# cpoB Cell division protein CpoB in Yersinia pestis

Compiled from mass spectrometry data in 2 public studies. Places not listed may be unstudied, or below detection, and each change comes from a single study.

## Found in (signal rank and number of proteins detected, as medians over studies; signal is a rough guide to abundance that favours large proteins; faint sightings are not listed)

• cultured cells: #570 of 1600 (1 study)

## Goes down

• hdfR deletion vs wild type, grown at 21 °C — Yersinia pestis KIM10+ grown in LB broth at 21 °C to mid-exponential phase — 2x (n=5)
• hdfR deletion vs wild type, grown at 37 °C — Yersinia pestis KIM10+ grown in LB broth at 37 °C to mid-exponential phase — 2.6x (n=5)